# Clostridioides difficile fbp – Fructose-1,6-bisphosphatase class 3

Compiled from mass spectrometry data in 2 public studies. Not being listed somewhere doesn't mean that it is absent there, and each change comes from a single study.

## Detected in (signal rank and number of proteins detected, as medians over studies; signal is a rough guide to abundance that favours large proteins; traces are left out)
* spores  no. 300 of 1100 (1 study)
* cultured cells (Clostridioides difficile with Agathobacter rectalis)  no. 1000 of 1700 (1 study)

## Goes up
* co-culture with Agathobacter rectalis vs mono-culture [Clostridioides difficile 630 grown anaerobically in mGAM medium]: 2-fold (n=4)